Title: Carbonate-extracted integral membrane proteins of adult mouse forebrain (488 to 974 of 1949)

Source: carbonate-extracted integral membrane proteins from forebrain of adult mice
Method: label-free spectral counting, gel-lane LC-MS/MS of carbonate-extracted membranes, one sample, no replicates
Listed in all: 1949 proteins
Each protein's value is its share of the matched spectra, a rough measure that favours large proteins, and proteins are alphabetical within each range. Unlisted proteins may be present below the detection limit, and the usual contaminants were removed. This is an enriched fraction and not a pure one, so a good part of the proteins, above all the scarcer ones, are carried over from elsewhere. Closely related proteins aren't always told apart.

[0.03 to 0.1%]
Aak1 [known location: cell membrane and membrane]
Abcb8 [known location: mitochondrion]
Abhd6 [known location: late endosome membrane and lysosome]
Ache [known location: synapse and secreted]
Acly [known location: cytoplasm and cytosol]
Acot7 [known location: cytoplasm and cytosol]
Acsl4 [known location: mitochondrion and peroxisome]
Actr1a [known location: cytoplasm and cytoskeleton]
Actr2 [known location: cytoplasm and cytoskeleton]
Adam11 [known location: presynaptic cell membrane and perikaryon]
Adcy1 [known location: membrane and cell membrane]
Adcy2 [known location: membrane and cell membrane]
Add1 [known location: cytoplasm and cytoskeleton]
Adgrb1 [known location: cell membrane and cell projection]
Adgrb3 [known location: cell membrane]
Agap2 [known location: cytoplasm and nucleus]
Agpat3 [known location: endoplasmic reticulum and nucleus]
Aifm3 [known location: mitochondrion]
Ajm1 [known location: apical cell membrane and cell projection]
Alb [known location: secreted]
Aldh1b1 [known location: mitochondrion]
Aldh1l1 [known location: cytoplasm and cytosol]
Aldh3b1 [known location: cell membrane]
Alg2 [known location: endoplasmic reticulum]
Ank3 [known location: cytoplasm and cytoskeleton]
Ap3b2 [known location: cytoplasmic vesicle and clathrin-coated vesicle membrane]
Apoo [known location: mitochondrion and endoplasmic reticulum]
App [known location: cell membrane and membrane]
Aqp4 [known location: cell membrane and basolateral cell membrane]
Arf3 [known location: Golgi and cytoplasm]
Arhgap21 [known location: Golgi and cell junction]
Arhgef2 [known location: cytoplasm and cytoskeleton]
Arl8b [known location: late endosome membrane and lysosome]
Armc10 [known location: endoplasmic reticulum and mitochondrion]
Arpc1a [known location: cytoplasm and cytoskeleton]
Arpc2 [known location: cytoplasm and cytoskeleton]
Atad1 [known location: mitochondrion and peroxisome]
Atp13a1 [known location: endoplasmic reticulum]
Atp1b3 [known location: apical cell membrane and basolateral cell membrane]
Atp2c1 [known location: Golgi]
Atp5me [known location: mitochondrion]
Atp5mf [known location: mitochondrion]
Atp5mg [known location: mitochondrion]
Atp6ap1 [known location: endoplasmic reticulum and cytoplasmic vesicle]
Atp6v0c [known location: cytoplasmic vesicle and clathrin-coated vesicle membrane]
Atp6v1d [known location: membrane and cytoplasmic vesicle]
Atp6v1f [known location: cytoplasmic vesicle and secretory vesicle]
Atp8a2 [known location: membrane and Golgi]
Atp9a [known location: early endosome membrane and recycling endosome membrane]
Auh [known location: mitochondrion]
Bcap31 [known location: endoplasmic reticulum]
Bcas1 [known location: cytoplasm]
Bcl2l13 [known location: mitochondrion]
Bcs1l [known location: mitochondrion]
Begain [known location: cytoplasm and membrane]
Bmpr2 [known location: cell membrane]
Brinp1 [known location: cytoplasm]
Bsg [known location: cell membrane and photoreceptor inner segment]
Cacna1b [known location: membrane]
Cacna2d2 [known location: membrane]
Cacnb1 [known location: cell membrane and sarcolemma]
Cacng3 [known location: membrane]
Cadm4 [known location: membrane]
Calm1 [known location: cytoplasm and cytoskeleton]
Camk2d [known location: cell membrane and sarcolemma]
Camk2g [known location: sarcoplasmic reticulum membrane]
Cap2 [known location: cell membrane]
Cask [known location: nucleus and cytoplasm]
Ccdc177
Ccdc47 [known location: endoplasmic reticulum and rough endoplasmic reticulum membrane]
Ccny [known location: cell membrane]
Cct2 [known location: cytoplasm]
Cct5 [known location: cytoplasm and cytoskeleton]
Cct7 [known location: cytoplasm]
Cd200 [known location: cell membrane]
Cd81 [known location: cell membrane and basolateral cell membrane]
Cdc42 [known location: cell membrane and midbody]
Cdh11 [known location: cell membrane]
Cdh13 [known location: cell membrane and cytoplasm]
Cds2 [known location: endoplasmic reticulum]
Cfl1 [known location: nucleus and cytoplasm]
Chchd3 [known location: mitochondrion and cytoplasm]
Chl1 [known location: cell membrane and secreted]
Chp1 [known location: nucleus and cytoplasm]
Clasp2 [known location: cytoplasm and cytoskeleton]
Cldn11 [known location: cell junction and tight junction]
Cntn2 [known location: cell membrane]
Coro1a [known location: cytoplasm and cytoskeleton]
Coro1c [known location: cell membrane and cell projection]
Cox6a1 [known location: mitochondrion]
Cox6b1 [known location: mitochondrion]
Cpd [known location: cell membrane]
Cpm [known location: cell membrane]
Cpt1a [known location: mitochondrion]
Cpt1c [known location: synapse and cell projection]
Csnk1g3 [known location: cytoplasm]
Cspg5 [known location: cell membrane and synaptic cell membrane]
Ctnna1 [known location: cytoplasm and cytoskeleton]
Cyb5b [known location: mitochondrion]
Cyrib [known location: membrane and mitochondrion]
Daam2
Dclk1
Dctn1 [known location: cytoplasm and cytoskeleton]
Ddost [known location: endoplasmic reticulum]
Dgke [known location: membrane and cytoplasm]
Dhodh [known location: mitochondrion]
Dlgap1 [known location: cell membrane and postsynaptic density]
Dlgap3 [known location: cell membrane and postsynaptic density]
Dlgap4 [known location: membrane]
Dnajc6 [known location: cytoplasmic vesicle and clathrin-coated vesicle]
Dnm3 [known location: cytoplasm and cytoskeleton]
Dpysl5 [known location: cytoplasm]
Dync1li1 [known location: cytoplasm and chromosome]
Dync1li2 [known location: cytoplasm and cytoskeleton]
Echs1 [known location: mitochondrion]
Eef1a2 [known location: endoplasmic reticulum]
Elfn2 [known location: membrane]
Emd [known location: nucleus]
Endod1 [known location: secreted]
Ephb2 [known location: cell membrane and cell projection]
Ephx1 [known location: microsome membrane and endoplasmic reticulum]
Ergic1 [known location: endoplasmic reticulum and Golgi]
Etfa [known location: mitochondrion]
Exog [known location: mitochondrion]
Ezr [known location: apical cell membrane and cell projection]
Faf2 [known location: cytoplasm and lipid droplet]
Fam162a [known location: mitochondrion]
Fam171a2 [known location: membrane]
Fam171b [known location: cytoplasmic granule and membrane]
Fam81a [known location: postsynaptic density and cytoplasm]
Fkbp8 [known location: mitochondrion]
Fmn2 [known location: cytoplasm and cytoskeleton]
Frrs1l [known location: cell membrane and synapse]
Gabra2 [known location: postsynaptic cell membrane and cell membrane]
Gad1
Gad2 [known location: cytoplasm and cytosol]
Gatd3 [known location: mitochondrion]
Gda
Ggt7 [known location: membrane]
Gnai3 [known location: cytoplasm and cell membrane]
Gnal [known location: cell membrane]
Gnb4
Gng2 [known location: cell membrane]
Gng3 [known location: cell membrane]
Gpc1 [known location: cell membrane and endosome]
Gphn [known location: postsynaptic cell membrane and cell membrane]
Gpr37l1 [known location: cell membrane and cell projection]
Gstm1 [known location: cytoplasm]
Gstm5 [known location: cytoplasm]
H2ax [known location: nucleus and chromosome]
H2bc4 [known location: nucleus and chromosome]
Hacd3 [known location: endoplasmic reticulum]
Hba-a1
Hbb-bs
Hcn1 [known location: cell membrane]
Hepacam [known location: cytoplasm and cell membrane]
Hmox2 [known location: microsome membrane and endoplasmic reticulum]
Hsd17b11 [known location: endoplasmic reticulum and lipid droplet]
Hsd17b12 [known location: endoplasmic reticulum]
Hyou1 [known location: endoplasmic reticulum]
Idh2 [known location: mitochondrion]
Igsf21 [known location: postsynaptic cell membrane]
Ildr2 [known location: endoplasmic reticulum and cell junction]
Inpp5a [known location: cell membrane and cell projection]
Kalrn [known location: cytoplasm and cytoskeleton]
Kcna2 [known location: cell membrane and membrane]
Kcnd2 [known location: cell membrane and cell projection]
Kcnj10 [known location: membrane and basolateral cell membrane]
Kiaa1549 [known location: membrane and cell projection]
Kidins220
Kif2a [known location: cytoplasm and cytoskeleton]
Kpnb1 [known location: cytoplasm and nucleus]
Lactb [known location: mitochondrion]
Lasp1 [known location: cytoplasm and cell cortex]
Lgi1 [known location: secreted and synapse]
Lman2 [known location: Golgi]
Lmna [known location: nucleus and nucleoplasm]
Lmnb2 [known location: nucleus]
Lmtk3 [known location: membrane and cell projection]
Lnpep [known location: cell membrane and endomembrane system]
Lnpk [known location: endoplasmic reticulum]
Lonp1 [known location: mitochondrion]
Lrp1 [known location: cell membrane and membrane]
Lrrc4b [known location: membrane and presynaptic cell membrane]
Lrrc8a [known location: cell membrane and lysosome]
Ly6h [known location: cell membrane]
Map1a [known location: cytoplasm and cytoskeleton]
Map1b [known location: cytoplasm and cytoskeleton]
Map2k1 [known location: cytoplasm and cytoskeleton]
Map6d1 [known location: Golgi and cytoplasm]
Mapk1 [known location: cytoplasm and cytoskeleton]
Mapt [known location: cytoplasm and cytosol]
Mark2 [known location: cell membrane and lateral cell membrane]
Mblac2 [known location: endoplasmic reticulum and cell membrane]
Me3 [known location: mitochondrion]
Mgll [known location: cytoplasm and cytosol]
Mgst3 [known location: mitochondrion]
Micos13 [known location: mitochondrion]
Micu3 [known location: mitochondrion]
Mink1 [known location: cytoplasm and postsynaptic density]
Mobp [known location: cytoplasm and perinuclear region]
Mpc2 [known location: mitochondrion]
Msn [known location: cell membrane and cytoplasm]
Mtarc2 [known location: mitochondrion and peroxisome]
Mtch1 [known location: mitochondrion]
Mtco1 [known location: mitochondrion]
Mthfd1l [known location: mitochondrion]
Mtnd1 [known location: mitochondrion]
Mtnd5 [known location: mitochondrion]
Mtx1 [known location: mitochondrion]
Mtx2 [known location: mitochondrion]
Ncan [known location: secreted]
Ncln [known location: endoplasmic reticulum]
Ndrg1 [known location: cytoplasm and cytosol]
Ndrg2 [known location: cytoplasm and perinuclear region]
Ndufa12 [known location: mitochondrion]
Ndufa5 [known location: mitochondrion]
Ndufa6 [known location: mitochondrion]
Ndufb11 [known location: mitochondrion]
Ndufb4 [known location: mitochondrion]
Ndufb5 [known location: mitochondrion]
Ndufb6 [known location: mitochondrion]
Ndufb7 [known location: mitochondrion]
Ndufb8 [known location: mitochondrion]
Ndufc2 [known location: mitochondrion]
Ndufs4 [known location: mitochondrion]
Ndufs5 [known location: mitochondrion]
Ndufs6 [known location: mitochondrion]
Ndufs7 [known location: mitochondrion]
Nipsnap2 [known location: mitochondrion and cytoplasm]
Npepps [known location: cytoplasm and cytosol]
Nrxn2 [known location: presynaptic cell membrane]
Nt5dc3
Ociad2 [known location: endosome and mitochondrion]
Olfm1 [known location: secreted and synapse]
Omg [known location: cell membrane]
Otub1 [known location: cytoplasm]
Pafah1b1 [known location: cytoplasm and cytoskeleton]
Pcca [known location: mitochondrion]
Pcdh10
Pcdh7
Pcdh9
Pcyox1l [known location: secreted]
Pdhx [known location: mitochondrion]
Pdia6 [known location: endoplasmic reticulum and cell membrane]
Pdk3 [known location: mitochondrion]
Pex14 [known location: peroxisome]
Pfkl [known location: cytoplasm]
Pgam1
Pgap1 [known location: endoplasmic reticulum]
Pgrmc1 [known location: microsome membrane and endoplasmic reticulum]
Phactr1 [known location: cytoplasm and synapse]
Pi4k2a [known location: Golgi and membrane raft]
Pigs [known location: endoplasmic reticulum]
Pitpna [known location: cytoplasm and nucleus]
Pitpnm2 [known location: endomembrane system and cytoplasm]
Pkp4 [known location: cell junction and desmosome]
Plxna2 [known location: cell membrane]
Plxnc1 [known location: membrane]
Ppfia3 [known location: cytoplasm and cytoplasmic vesicle]
Ppia [known location: cytoplasm and secreted]
Ppp1cb [known location: cytoplasm and nucleus]
Ppp2cb [known location: cytoplasm and nucleus]
Prdx1 [known location: cytoplasm]
Prdx3 [known location: mitochondrion and cytoplasm]
Prdx5 [known location: mitochondrion and cytoplasm]
Prdx6 [known location: cytoplasm and lysosome]
Preb [known location: endoplasmic reticulum and nucleus]
Prkar1a [known location: cell membrane]
Prkar2a [known location: cytoplasm and cell membrane]
Prkcb [known location: cytoplasm and nucleus]
Prnp [known location: cell membrane and Golgi]
Prrt3 [known location: membrane]
Prxl2a [known location: cytoplasm and secreted]
Ptprf [known location: membrane]
Ptprn2 [known location: cytoplasmic vesicle and secretory vesicle membrane]
Rab10 [known location: cytoplasmic vesicle membrane and Golgi]
Rab12 [known location: recycling endosome membrane and lysosome]
Rab18 [known location: endoplasmic reticulum and Golgi]
Rab1b [known location: cytoplasm and membrane]
Rab21 [known location: endoplasmic reticulum and Golgi]
Rab39b [known location: cell membrane and cytoplasmic vesicle membrane]
Rab4b [known location: cell membrane and early endosome membrane]
Rab5a [known location: cell membrane and early endosome membrane]
Rab5c [known location: cell membrane and early endosome membrane]
Rap1gds1 [known location: cytoplasm and cytosol]
Rap2a [known location: midbody and cell projection]
Rap2b [known location: recycling endosome membrane]
Rapgef4 [known location: cytoplasm and membrane]
Rdh14
Rgs7 [known location: cytoplasm and cytosol]
Rhog [known location: cell membrane]
Rims1 [known location: cell membrane and synapse]
Rmdn3 [known location: mitochondrion and cytoplasm]
Rpl4 [known location: cytoplasm]
Rpl7 [known location: cytoplasm]
Rpl7a [known location: cytoplasm]
Rps3 [known location: cytoplasm and nucleus]
Sbf1 [known location: cytoplasm and perinuclear region]
Scamp3 [known location: membrane]
Scamp5 [known location: cell membrane and Golgi]
Scn2b [known location: cell membrane and cell projection]
Sdk2 [known location: cell membrane and synapse]
Sel1l [known location: endoplasmic reticulum]
Sema4a [known location: cell membrane]
Septin3 [known location: cytoplasm and cytoskeleton]
Septin4 [known location: cytoplasm and cell projection]
Septin6 [known location: cytoplasm and cytoskeleton]
Sez6l2 [known location: cell membrane and endoplasmic reticulum]
Sh3gl2 [known location: cytoplasm and membrane]
Sh3glb2 [known location: cytoplasm]
Shisa7 [known location: postsynaptic density membrane]
Slc12a6 [known location: cell membrane and basolateral cell membrane]
Slc17a6 [known location: cytoplasmic vesicle and secretory vesicle]
Slc1a4 [known location: membrane and melanosome]
Slc24a2 [known location: cell membrane]
Slc25a1 [known location: mitochondrion]
Slc25a10 [known location: mitochondrion]
Slc25a18 [known location: mitochondrion]
Slc25a20 [known location: mitochondrion]
Slc25a25 [known location: mitochondrion]
Slc25a27 [known location: mitochondrion and cell projection]
Slc25a51 [known location: mitochondrion]
Slc27a1 [known location: cell membrane and mitochondrion]
Slc2a1 [known location: cell membrane and photoreceptor inner segment]
Slc2a13 [known location: cell membrane]
Slc30a1 [known location: cell membrane and basolateral cell membrane]
Slc38a3 [known location: cell membrane and basolateral cell membrane]
Slc39a10 [known location: cell membrane and apical cell membrane]
Slc44a1 [known location: cell membrane and mitochondrion]
Slc4a1 [known location: cell membrane and basolateral cell membrane]
Slc4a3 [known location: cell membrane]
Slc4a8 [known location: cell membrane and apical cell membrane]
Slc6a7 [known location: synaptic cell membrane]
Slmap [known location: cell membrane and sarcolemma]
Smpd3 [known location: Golgi and cell membrane]
Snap47 [known location: endomembrane system and cytoplasm]
Snca [known location: cytoplasm and membrane]
Sod2 [known location: mitochondrion]
Sorcs2 [known location: cell membrane and cell projection]
Sorl1 [known location: Golgi and endosome membrane]
Sort1 [known location: Golgi and endosome membrane]
Src [known location: cell membrane and mitochondrion]
Stoml2 [known location: cell membrane and mitochondrion]
Stt3a [known location: endoplasmic reticulum]
Stt3b [known location: endoplasmic reticulum]
Stx12 [known location: endosome membrane and Golgi]
Stxbp6 [known location: cytoplasm and membrane]
Suclg1 [known location: mitochondrion]
Syt12 [known location: cytoplasmic vesicle and secretory vesicle]
Syt17 [known location: membrane]
Syt2 [known location: cytoplasmic vesicle and secretory vesicle]
Syt3 [known location: cell membrane and cytoplasmic vesicle]
Tcp1 [known location: cytoplasm and cytosol]
Tenm2 [known location: cell membrane and presynaptic cell membrane]
Them6 [known location: secreted]
Timm29 [known location: mitochondrion]
Tm9sf2 [known location: endosome membrane and Golgi]
Tm9sf3 [known location: membrane]
Tm9sf4 [known location: membrane and Golgi]
Tmem132b
Tmem65 [known location: cell membrane and mitochondrion]
Tmx2 [known location: endoplasmic reticulum and mitochondrion]
Tmx3 [known location: endoplasmic reticulum]
Tmx4 [known location: nucleus and endoplasmic reticulum]
Tomm40 [known location: mitochondrion]
Tpi1 [known location: cytoplasm]
Tppp [known location: Golgi and cytoplasm]
Trio [known location: cytoplasm and cell projection]
Trpv2 [known location: cell membrane and cytoplasm]
Ttyh1 [known location: cell membrane]
Ttyh3 [known location: cell membrane]
Tuba1a [known location: cytoplasm and cytoskeleton]
Tuba4a [known location: cytoplasm and cytoskeleton]
Tubb4a [known location: cytoplasm and cytoskeleton]
Tubb5 [known location: cytoplasm and cytoskeleton]
Uggt1 [known location: endoplasmic reticulum]
Uqcrq [known location: mitochondrion]
Usp5 [known location: cytoplasm and stress granule]
Vamp3 [known location: early endosome membrane and recycling endosome membrane]
Vapb [known location: endoplasmic reticulum]
Vim [known location: cytoplasm and cytoskeleton]
Wdr37 [known location: cytoplasm and nucleus]
Ywhab [known location: cytoplasm and melanosome]
Ywhah [known location: cytoplasm]
Ywhaq [known location: cytoplasm]

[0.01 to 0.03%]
Abcd2 [known location: peroxisome]
Acot9 [known location: mitochondrion]
Adcy8 [known location: cell membrane and basolateral cell membrane]
Agpat4 [known location: endoplasmic reticulum]
Aldh7a1 [known location: cytoplasm and cytosol]
Anxa6 [known location: cytoplasm and melanosome]
Arl6ip5 [known location: endoplasmic reticulum and cell membrane]
Atl2 [known location: endoplasmic reticulum]
Ca2 [known location: cytoplasm and cell membrane]
Cacnb4
Capzb [known location: cytoplasm and cytoskeleton]
Cbarp [known location: cytoplasmic vesicle and secretory vesicle]
Cct8 [known location: cytoplasm and cytoskeleton]
Cd82 [known location: cell membrane and cytoplasmic vesicle]
Clptm1 [known location: membrane]
Clu [known location: secreted and nucleus]
Cnr1 [known location: cell membrane and mitochondrion]
Cntfr [known location: cell membrane]
Cntnap4 [known location: presynaptic cell membrane]
Comtd1 [known location: membrane]
Coro1b [known location: cytoplasm and cytoskeleton]
Cox7a2 [known location: mitochondrion]
Csmd2
Dhrs7b [known location: endoplasmic reticulum]
Dlg3
Dnaja1 [known location: membrane and cytoplasm]
Dnajb6 [known location: cytoplasm and perinuclear region]
Ehd1 [known location: recycling endosome membrane and early endosome membrane]
Ehd3 [known location: recycling endosome membrane and cell membrane]
Eno3 [known location: cytoplasm]
Entpd2 [known location: cell membrane]
Etfb [known location: mitochondrion]
Fis1 [known location: mitochondrion and peroxisome]
Folh1 [known location: cell membrane]
Fxyd6 [known location: cell membrane]
Gabrg2 [known location: postsynaptic cell membrane and cell membrane]
Gde1 [known location: cell membrane and cytoplasmic vesicle membrane]
Gfra2 [known location: cell membrane]
Git1 [known location: cytoplasm and presynapse]
Gnb5 [known location: membrane]
Gpd1l [known location: cytoplasm]
Grid1 [known location: postsynaptic cell membrane]
Grik2 [known location: cell membrane and postsynaptic cell membrane]
Grik3 [known location: cell membrane and postsynaptic cell membrane]
Grm1 [known location: cell membrane and postsynaptic cell membrane]
Hadhb [known location: mitochondrion and endoplasmic reticulum]
Hpca [known location: cytoplasm and cytosol]
Hsd17b10 [known location: mitochondrion]
Hspa2 [known location: cytoplasm and cytoskeleton]
Lamtor1 [known location: lysosome and late endosome membrane]
Lap3 [known location: cytoplasm]
Lrrc57 [known location: membrane]
Lrrtm4 [known location: cell membrane and postsynaptic cell membrane]
Lzts1 [known location: cytoplasm and cell membrane]
Macroh2a1 [known location: nucleus and chromosome]
Mia3 [known location: endoplasmic reticulum]
Mogs [known location: endoplasmic reticulum]
Mrs2 [known location: mitochondrion]
Myh14
Myo6 [known location: Golgi and nucleus]
Napg [known location: membrane and Golgi]
Ndufa4 [known location: mitochondrion]
Nectin1 [known location: cell membrane and cell junction]
Nme2 [known location: cytoplasm and cell projection]
Pabpc1 [known location: cytoplasm and stress granule]
Pals2 [known location: membrane]
Pccb [known location: mitochondrion]
Ppp2r2a
Ptpn5 [known location: endoplasmic reticulum and cytoplasm]
Qdpr
Rab15 [known location: cell membrane]
Rab27b [known location: membrane and late endosome]
Rab3b [known location: cell membrane and Golgi]
Rab5b [known location: cell membrane and early endosome membrane]
Rdx [known location: cell membrane and cytoplasm]
Rpl10 [known location: cytoplasm]
Rpl13 [known location: cytoplasm]
Rpl3 [known location: nucleus and nucleolus]
Rps4x [known location: cytoplasm and nucleus]
Rps8 [known location: cytoplasm and membrane]
Sema7a [known location: cell membrane]
Septin2 [known location: cytoplasm and cytoskeleton]
Sgpl1 [known location: endoplasmic reticulum]
Slc16a1 [known location: cell membrane and basolateral cell membrane]
Slc20a1 [known location: cell membrane]
Slc20a2 [known location: cell membrane and apical cell membrane]
Slc25a42 [known location: mitochondrion]
Slc30a3 [known location: cytoplasmic vesicle and secretory vesicle]
Slc7a14 [known location: lysosome]
Slc7a8 [known location: cell membrane and basolateral cell membrane]
Slc9a6 [known location: endosome membrane and recycling endosome membrane]
Spg7 [known location: mitochondrion]
Sptbn4
Stx6 [known location: Golgi and recycling endosome membrane]
Tdrkh [known location: cytoplasm and mitochondrion]
Tenm1 [known location: cell membrane and cytoplasm]
Timm50 [known location: mitochondrion]
Tjp2 [known location: cell junction and adherens junction]
Tmed9 [known location: endoplasmic reticulum and Golgi]
Vat1 [known location: cytoplasm and mitochondrion]
Zdhhc5 [known location: cell membrane]